# Caenorhabditis elegans ugt-60 (Putative UDP-glucuronosyltransferase ugt-60)

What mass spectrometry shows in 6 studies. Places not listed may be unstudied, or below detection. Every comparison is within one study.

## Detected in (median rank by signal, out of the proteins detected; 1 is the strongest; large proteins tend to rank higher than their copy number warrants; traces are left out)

  L4 larva — #2800 of 6000 (1 study)
  whole organism — #3100 of 5300 (1 study)
  whole animal — #3300 of 5500 (2 studies, 3100 to 3400)
  young adult — #3100 of 4900 (1 study)

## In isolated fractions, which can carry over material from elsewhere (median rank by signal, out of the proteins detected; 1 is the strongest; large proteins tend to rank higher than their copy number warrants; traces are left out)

  L4 larva, mitochondria — #980 of 5900 (1 study)

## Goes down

  ncl-1 RNAi vs control RNAi at adult day 2 — whole adult Caenorhabditis elegans worms fed E. coli HT115 — 1.7× (n=5)
  adult day 12 vs adult day 2, both control RNAi — whole adult Caenorhabditis elegans worms fed E. coli HT115 — 1.7× (n=5)